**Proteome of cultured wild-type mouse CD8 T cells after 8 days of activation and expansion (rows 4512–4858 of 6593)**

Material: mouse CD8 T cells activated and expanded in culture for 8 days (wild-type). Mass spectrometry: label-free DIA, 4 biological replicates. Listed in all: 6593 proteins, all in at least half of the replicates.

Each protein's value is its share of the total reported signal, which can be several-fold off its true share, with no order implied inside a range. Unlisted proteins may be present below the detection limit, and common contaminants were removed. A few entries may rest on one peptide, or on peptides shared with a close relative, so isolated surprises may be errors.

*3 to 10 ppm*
gene	protein
Aars2	Alanine--tRNA ligase, mitochondrial
Abcc1	Multidrug resistance-associated protein 1
Abhd10	Palmitoyl-protein thioesterase ABHD10, mitochondrial
Abhd11	sn-1-specific diacylglycerol lipase ABHD11
Acad11	Acyl-CoA dehydrogenase family member 11
Acbd6	Acyl-CoA-binding domain-containing protein 6
Afm	Afamin
Aftph	Aftiphilin
Aida	Axin interactor, dorsalization-associated protein
Aim2	Interferon-inducible protein AIM2
Airim	AFG2-interacting ribosome maturation factor
Akap9	A-kinase anchor protein 9
Alg11	GDP-Man:Man(3)GlcNAc(2)-PP-Dol alpha-1,2-mannosyltransferase
Alg9	Alpha-1,2-mannosyltransferase ALG9
Ankzf1	tRNA endonuclease ANKZF1
Antkmt	Adenine nucleotide translocase lysine N-methyltransferase
Apobr	Apolipoprotein B receptor
Arap2	Arf-GAP with Rho-GAP domain, ANK repeat and PH domain-containing protein 2
Arid5a	AT-rich interactive domain-containing protein 5A
Arl4c	ADP-ribosylation factor-like protein 4C
Ate1	Arginyl-tRNA--protein transferase 1
Bag2	BAG family molecular chaperone regulator 2
Birc2	Baculoviral IAP repeat-containing protein 2
Blvrb	Flavin reductase (NADPH)
Brd1	Bromodomain-containing protein 1
Caap1	Caspase activity and apoptosis inhibitor 1
Cars2	Probable cysteine--tRNA ligase, mitochondrial
Cbx8	Chromobox protein homolog 8
Cc2d1a	Coiled-coil and C2 domain-containing protein 1A
Ccdc92	Coiled-coil domain-containing protein 92
Ccnd3	G1/S-specific cyclin-D3
Ccnl2	Cyclin-L2
Ccz1	Vacuolar fusion protein CCZ1 homolog
Cd226	CD226 antigen
Cd93	Complement component C1q receptor
Cdca2	Cell division cycle-associated protein 2
Cdca7l	Cell division cycle-associated 7-like protein
Cdk5	Cyclin-dependent kinase 5
Cetn3	Centrin-3
Chchd1	Small ribosomal subunit protein mS37
Chmp6	Charged multivesicular body protein 6
Chuk	Inhibitor of nuclear factor kappa-B kinase subunit alpha
Ckb	Creatine kinase B-type
Clcn3	H(+)/Cl(-) exchange transporter 3
Clcnka	Chloride channel protein ClC-Ka
Clk2	Dual specificity protein kinase CLK2
Cln5	Bis(monoacylglycero)phosphate synthase CLN5
Clnk	Cytokine-dependent hematopoietic cell linker
Clpb	Mitochondrial disaggregase
Clptm1l	Lipid scramblase CLPTM1L
Cnot10	CCR4-NOT transcription complex subunit 10
Cnst	Consortin
Coa6	Cytochrome c oxidase assembly factor 6 homolog
Cog2	Conserved oligomeric Golgi complex subunit 2
Coq3	Ubiquinone biosynthesis O-methyltransferase, mitochondrial
Coq8a	Atypical kinase COQ8A, mitochondrial
Cox20	Cytochrome c oxidase assembly protein COX20, mitochondrial
Crlf2	Cytokine receptor-like factor 2
Ctsl	Procathepsin L
Ctso	Cathepsin O
Cxcr3	C-X-C chemokine receptor type 3
Cyb561d2	Transmembrane reductase CYB561D2
D3Ertd751e	UPF0462 protein C4orf33 homolog
Dcun1d3	DCN1-like protein 3
Ddx28	Probable ATP-dependent RNA helicase DDX28
Ddx55	ATP-dependent RNA helicase DDX55
Derl2	Derlin-2
Dffb	DNA fragmentation factor subunit beta
Dhps	Deoxyhypusine synthase
Dhrsx	Polyprenol dehydrogenase
Dhx58	ATP-dependent RNA helicase DHX58
Dnph1	5-hydroxymethyl-dUMP N-hydrolase
Dpagt1	UDP-N-acetylglucosamine--dolichyl-phosphate N-acetylglucosaminephosphotransferase
Dph7	Diphthine methyltransferase
Drosha	Ribonuclease 3
Dyrk1a	Dual specificity tyrosine-phosphorylation-regulated kinase 1A
Eeig1	Early estrogen-induced gene 1 protein
Eif4e2	Eukaryotic translation initiation factor 4E type 2
Elf4	ETS-related transcription factor Elf-4
Eme1	Structure-specific endonuclease subunit EME1
Engase	Cytosolic endo-beta-N-acetylglucosaminidase
Ercc2	General transcription and DNA repair factor IIH helicase subunit XPD
Ergic2	Endoplasmic reticulum-Golgi intermediate compartment protein 2
Esf1	ESF1 homolog
F8a1	40-kDa huntingtin-associated protein
Fam118b	Protein FAM118B
Fam177a1	Protein FAM177A1
Fam20b	Glycosaminoglycan xylosylkinase
Fam76a	Protein FAM76A
Fbrs	Probable fibrosin-1
Fbxo7	F-box only protein 7
Fibp	Acidic fibroblast growth factor intracellular-binding protein
Fiz1	Flt3-interacting zinc finger protein 1
Flywch1	FLYWCH-type zinc finger-containing protein 1
Fntb	Protein farnesyltransferase subunit beta
Foxo1	Forkhead box protein O1
Fra10ac1	Protein FRA10AC1 homolog
Fuca2	Plasma alpha-L-fucosidase
Fxr2	RNA-binding protein FXR2
Gatc	Glutamyl-tRNA(Gln) amidotransferase subunit C, mitochondrial
Gfer	FAD-linked sulfhydryl oxidase ALR
Ggt1	Glutathione hydrolase 1 proenzyme
Gimap6	GTPase IMAP family member 6
Glcci1	Glucocorticoid-induced transcript 1 protein
Glipr1	Glioma pathogenesis-related protein 1
Gnl3l	Guanine nucleotide-binding protein-like 3-like protein
Gnpda2	Glucosamine-6-phosphate deaminase 2
Gpatch4	G patch domain-containing protein 4
Gpr68	G-protein coupled receptor 68
Grcc10	Protein C10
Gstk1	Glutathione S-transferase kappa 1
Hace1	E3 ubiquitin-protein ligase HACE1
Hagh	Hydroxyacylglutathione hydrolase, mitochondrial
Haus1	HAUS augmin-like complex subunit 1
Haus5	HAUS augmin-like complex subunit 5
Haus8	HAUS augmin-like complex subunit 8
Hcfc2	Host cell factor 2
Herc2	E3 ubiquitin-protein ligase HERC2
Hgsnat	Heparan-alpha-glucosaminide N-acetyltransferase
Hip1/Hip1r	Huntingtin-interacting protein 1
Hmg20a	High mobility group protein 20A
Hmmr	Hyaluronan mediated motility receptor
Hsd17b11	Estradiol 17-beta-dehydrogenase 11
Hsd17b7	3-keto-steroid reductase/17-beta-hydroxysteroid dehydrogenase 7
Hsf1	Heat shock factor protein 1
Hspa13	Heat shock 70 kDa protein 13
Hspbap1	HSPB1-associated protein 1
Idnk	Probable gluconokinase
Idua	Alpha-L-iduronidase
Ifi30	Gamma-interferon-inducible lysosomal thiol reductase
Ifnar1	Interferon alpha/beta receptor 1
Ifnar2	Interferon alpha/beta receptor 2
Il1rap	Interleukin-1 receptor accessory protein
Ing3	Inhibitor of growth protein 3
Ino80	Chromatin-remodeling ATPase INO80
Ino80c	INO80 complex subunit C
Itgb1bp1	Integrin beta-1-binding protein 1
Ivns1abp	Influenza virus NS1A-binding protein homolog
Jade2	E3 ubiquitin-protein ligase Jade-2
Jagn1	Protein jagunal homolog 1
Junb	Transcription factor JunB
Kat6a	Histone acetyltransferase KAT6A
Kat8	Histone acetyltransferase KAT8
Katnb1	Katanin p80 WD40 repeat-containing subunit B1
Kdm4a/Kdm4b	Lysine-specific demethylase 4A
Kdm4c	Lysine-specific demethylase 4C
Kif1b	Kinesin-like protein KIF1B
Kif1c/Kif1b	Kinesin-like protein KIF1C
Kif23	Kinesin-like protein KIF23
Klc3/Klc4	Kinesin light chain 3
Klk1b9	Kallikrein 1-related peptidase b9
Klrk1	NKG2-D type II integral membrane protein
Knop1	Lysine-rich nucleolar protein 1
Kpna6	Importin subunit alpha-7
Kras	GTPase KRas
Lag3	Lymphocyte activation gene 3 protein
Lamtor3	Ragulator complex protein LAMTOR3
Lemd2	LEM domain-containing protein 2
Lfng	Beta-1,3-N-acetylglucosaminyltransferase lunatic fringe
Limk1	LIM domain kinase 1
Lonp2	Lon protease homolog 2, peroxisomal
Lpgat1	Acyl-CoA:lysophosphatidylglycerol acyltransferase 1
Macrod1	ADP-ribose glycohydrolase MACROD1
Mad2l1bp	MAD2L1-binding protein
Man1b1	Endoplasmic reticulum mannosyl-oligosaccharide 1,2-alpha-mannosidase
Map3k5	Mitogen-activated protein kinase kinase kinase 5
Marchf5	E3 ubiquitin-protein ligase MARCHF5
Marf1	Meiosis regulator and mRNA stability factor 1
Mars2	Methionine--tRNA ligase, mitochondrial
Mccc2	Methylcrotonoyl-CoA carboxylase beta chain, mitochondrial
Mcl1	Induced myeloid leukemia cell differentiation protein Mcl-1 homolog
Mecp2	Methyl-CpG-binding protein 2
Med18	Mediator of RNA polymerase II transcription subunit 18
Med28	Mediator of RNA polymerase II transcription subunit 28
Mettl9	Protein-L-histidine N-pros-methyltransferase
Mgmt	Methylated-DNA--protein-cysteine methyltransferase
Mlycd	Malonyl-CoA decarboxylase, mitochondrial
Mms22l	Protein MMS22-like
Mnat1	CDK-activating kinase assembly factor MAT1
Mphosph8	M-phase phosphoprotein 8
Mpi	Mannose-6-phosphate isomerase
Mrpl20	Large ribosomal subunit protein bL20m
Mrpl33	Large ribosomal subunit protein bL33m
Mrps2	Small ribosomal subunit protein uS2m
Msh3	DNA mismatch repair protein Msh3
Mtf2	Metal-response element-binding transcription factor 2
Mtx2	Metaxin-2
Nadk	NAD kinase
Nadk2	NAD kinase 2, mitochondrial
Nars2	Asparaginyl-tRNA synthetase
Ncald	Neurocalcin-delta
Ncf4	Neutrophil cytosol factor 4
Ndfip2	NEDD4 family-interacting protein 2
Ndufaf5	Arginine-hydroxylase NDUFAF5, mitochondrial
Nkg7	Protein NKG7
Nlrc3	Protein NLRC3
Nlrc5	Protein NLRC5
Nmt2	Glycylpeptide N-tetradecanoyltransferase 2
Nqo2	Ribosyldihydronicotinamide dehydrogenase [quinone]
Ntmt1	N-terminal Xaa-Pro-Lys N-methyltransferase 1
Orc6	Origin recognition complex subunit 6
Osbpl9	Oxysterol-binding protein-related protein 9
P2ry14	P2Y purinoceptor 14
Pank2	Pantothenate kinase 2, mitochondrial
Parp4	Protein mono-ADP-ribosyltransferase PARP4
Pask	PAS domain-containing serine/threonine-protein kinase
Pcm1	Pericentriolar material 1 protein
Pcyox1l	Prenylcysteine oxidase 1-like
Pdpr	Pyruvate dehydrogenase phosphatase regulatory subunit, mitochondrial
Pea15	Astrocytic phosphoprotein PEA-15
Pelo	Protein pelota homolog
Pex1	Peroxisomal ATPase PEX1
Phf20l1	PHD finger protein 20-like protein 1
Pias1/Pias2	E3 SUMO-protein ligase PIAS1
Pinx1	PIN2/TERF1-interacting telomerase inhibitor 1
Pip5k1c/Pip5k1a	Phosphatidylinositol 4-phosphate 5-kinase type-1 gamma
Pisd	Phosphatidylserine decarboxylase proenzyme, mitochondrial
Pkn2	Serine/threonine-protein kinase N2
Pld4	5'-3' exonuclease PLD4
Poc1a	POC1 centriolar protein homolog A
Pole2	DNA polymerase epsilon subunit 2
Pole3	DNA polymerase epsilon subunit 3
Polr2m	DNA-directed RNA polymerase II subunit GRINL1A
Pou2f1	POU domain, class 2, transcription factor 1
Ppox	Protoporphyrinogen oxidase
Ppp1r13b	Apoptosis-stimulating of p53 protein 1
Ppp1r2	Protein phosphatase inhibitor 2
Ppp3cc	Serine/threonine-protein phosphatase 2B catalytic subunit gamma isoform
Ppp4r3b	Serine/threonine-protein phosphatase 4 regulatory subunit 3B
Prcp	Lysosomal Pro-X carboxypeptidase
Prmt6	Protein arginine N-methyltransferase 6
Ptprj	Receptor-type tyrosine-protein phosphatase eta
Ptrhd1	Putative peptidyl-tRNA hydrolase PTRHD1
Pus3	tRNA pseudouridine(38/39) synthase
Pwwp3a	PWWP domain-containing DNA repair factor 3A
Q3TTL0	Uncharacterized protein C3orf38 homolog
Q8C708	Transmembrane protein C16orf54 homolog
Q9D7E4	UPF0449 protein C19orf25 homolog
Qrsl1	Glutamyl-tRNA(Gln) amidotransferase subunit A, mitochondrial
Qtrt2	Queuine tRNA-ribosyltransferase accessory subunit 2
Rad51	DNA repair protein RAD51 homolog 1
Ralgapb	Ral GTPase-activating protein subunit beta
Rb1	Retinoblastoma-associated protein
Rbm12b2	RNA-binding protein 12B-B
Rbm19	Probable RNA-binding protein 19
Rbms2/Rbms1	RNA-binding motif, single-stranded-interacting protein 2
Rdh14	Retinol dehydrogenase 14
Rnf123	E3 ubiquitin-protein ligase RNF123
Rnf13	E3 ubiquitin-protein ligase RNF13
Rpap2	Putative RNA polymerase II subunit B1 CTD phosphatase Rpap2
Rprd2	Regulation of nuclear pre-mRNA domain-containing protein 2
Rsbn1	Lysine-specific demethylase 9
Rsrc1	Serine/Arginine-related protein 53
Rsrc2	Arginine/serine-rich coiled-coil protein 2
Rtf2	Replication termination factor 2
Rusc1	AP-4 complex accessory subunit RUSC1
Rwdd2b	RWD domain-containing protein 2B
S100pbp	S100P-binding protein
Samd1	Sterile alpha motif domain-containing protein 1
Samsn1	SAM domain-containing protein SAMSN-1
Scd2	Stearoyl-CoA desaturase 2
Scrn2	Secernin-2
Selenok	Selenoprotein K
Sh2b1	SH2B adapter protein 1
Sh3bp2	SH3 domain-binding protein 2
Slc12a2	Solute carrier family 12 member 2
Slc12a6/Slc12a4	Solute carrier family 12 member 6
Slc25a15	Mitochondrial ornithine transporter 1
Slc25a51	Mitochondrial nicotinamide adenine dinucleotide transporter SLC25A51
Slc27a4	Long-chain fatty acid transport protein 4
Slc35a1	CMP-sialic acid transporter
Slc35e1	Solute carrier family 35 member E1
Slc4a2	Anion exchange protein 2
Slc6a6	Sodium- and chloride-dependent taurine transporter
Slc7a1	High affinity cationic amino acid transporter 1
Slc7a6os	Probable RNA polymerase II nuclear localization protein SLC7A6OS
Slc9a8	Sodium/hydrogen exchanger 8
Smg7	Nonsense-mediated mRNA decay factor SMG7
Smpd2	Sphingomyelin phosphodiesterase 2
Snx15	Sorting nexin-15
Snx20	Sorting nexin-20
Soat1	Sterol O-acyltransferase 1
Svil	Supervillin
Syap1	Synapse-associated protein 1
Taf1	Transcription initiation factor TFIID subunit 1
Taf6l	TAF6-like RNA polymerase II p300/CBP-associated factor-associated factor 65 kDa subunit 6L
Taf8	Transcription initiation factor TFIID subunit 8
Tanc1	Protein TANC1
Taok2	Serine/threonine-protein kinase TAO2
Tarbp2	RISC-loading complex subunit TARBP2
Tbc1d22a	TBC1 domain family member 22A
Tbc1d5	TBC1 domain family member 5
Tbpl1	TATA box-binding protein-like 1
Tbx21	T-box transcription factor TBX21
Tbxa2r	Thromboxane A2 receptor
Tcp11l2	T-complex protein 11-like protein 2
Timm21	Mitochondrial import inner membrane translocase subunit Tim21
Timm29	Mitochondrial import inner membrane translocase subunit Tim29
Tinf2	TERF1-interacting nuclear factor 2
Tle4	Transducin-like enhancer protein 4
Tm7sf3	Transmembrane 7 superfamily member 3
Tmed3	Transmembrane emp24 domain-containing protein 3
Tmem120a	Transmembrane protein 120A
Tmem223	Transmembrane protein 223
Tnfaip3	Tumor necrosis factor alpha-induced protein 3
Tnfrsf18	Tumor necrosis factor receptor superfamily member 18
Tor1a	Torsin-1A
Tp53rkb	EKC/KEOPS complex subunit Tp53rkb
Tpd52	Tumor protein D52
Trabd	TraB domain-containing protein
Trappc10	Trafficking protein particle complex subunit 10
Trex1	Three-prime repair exonuclease 1
Trip4	Activating signal cointegrator 1
Trmt61a	tRNA (adenine(58)-N(1))-methyltransferase catalytic subunit TRMT61A
Trnau1ap	tRNA selenocysteine 1-associated protein 1
Trp53inp1	Tumor protein p53-inducible nuclear protein 1
Ttf2	Transcription termination factor 2
Ttpal	Alpha-tocopherol transfer protein-like
Ttyh3	Protein tweety homolog 3
Tubb6/Tubb3	Tubulin beta-6 chain
Ubac1	Ubiquitin-associated domain-containing protein 1
Ube3c	Ubiquitin-protein ligase E3C
Uqcc5	Ubiquinol-cytochrome c reductase complex assembly factor 5
Usp16	Ubiquitin carboxyl-terminal hydrolase 16
Uxs1	UDP-glucuronic acid decarboxylase 1
Vps41	Vacuolar protein sorting-associated protein 41 homolog
Wdr45	WD repeat domain phosphoinositide-interacting protein 4
Wdr62	WD repeat-containing protein 62
Wdr73	Integrator complex assembly factor WDR73
Wdr91	WD repeat-containing protein 91
Wipi2	WD repeat domain phosphoinositide-interacting protein 2
Wnk2/Wnk3	Serine/threonine-protein kinase WNK2
Xiap	E3 ubiquitin-protein ligase XIAP
Yeats4	YEATS domain-containing protein 4
Yipf5	Protein YIPF5
Zbtb7a	Zinc finger and BTB domain-containing protein 7A
Zdhhc18	Palmitoyltransferase ZDHHC18
Zfand2b	AN1-type zinc finger protein 2B
Zfp54/Zfp184/Zfp62/…	Zinc finger protein 54
Zfp62	Zinc finger protein 62
Zgpat	Zinc finger CCCH-type with G patch domain-containing protein
Zmym4	Zinc finger MYM-type protein 4
Zmynd11	Zinc finger MYND domain-containing protein 11
Znf319	Zinc finger protein 319
Znf668	Zinc finger protein 668
Znf830	Zinc finger protein 830
Zswim8	Zinc finger SWIM domain-containing protein 8